**Amuc_0360 – Lipoprotein, Akkermansia muciniphila**

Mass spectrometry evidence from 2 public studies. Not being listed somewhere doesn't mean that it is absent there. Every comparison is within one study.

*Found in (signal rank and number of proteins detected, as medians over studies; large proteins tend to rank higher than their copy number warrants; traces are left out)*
- feces (Mus musculus with Bacteroides caecimuris with Akkermansia muciniphila) [rank 1000 of 3900 (1 study)]

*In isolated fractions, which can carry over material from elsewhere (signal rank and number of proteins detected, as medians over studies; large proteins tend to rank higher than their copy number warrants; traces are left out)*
- cultured cells, extracellular vesicles [rank 160 of 1200 (1 study)]

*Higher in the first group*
- feces of gnotobiotic mice colonized with Bacteroides caecimuris; added Akkermansia muciniphila vs Bacteroides caecimuris alone, in control mice: quantified only in wild type, +Akkermansia (n=6)
- feces of gnotobiotic mice colonized with Bacteroides caecimuris; added Akkermansia muciniphila vs Bacteroides caecimuris alone, in Hsp60-deleted mice: quantified only in Hsp60 deletion, +Akkermansia (n=6)

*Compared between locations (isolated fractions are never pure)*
- secreted fractions of Akkermansia muciniphila culture medium; extracellular vesicles vs EV-free supernatant: 3.1x higher (n=3)